JAM3, Junctional adhesion molecule 3, Chlorocebus sabaeus [A0A0D9S4W5]

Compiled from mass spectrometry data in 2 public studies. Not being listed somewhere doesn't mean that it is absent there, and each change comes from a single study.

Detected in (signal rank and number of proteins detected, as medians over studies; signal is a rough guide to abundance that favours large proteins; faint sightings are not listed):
* Vero E6 cells (Chlorocebus sabaeus with Severe acute respiratory syndrome coronavirus 2) [no. 2600 of 6100 (1 study)]
* Vero E6 cells [no. 2800 of 6100 (1 study)]
* COS-7 cells [no. 4900 of 7900 (1 study)]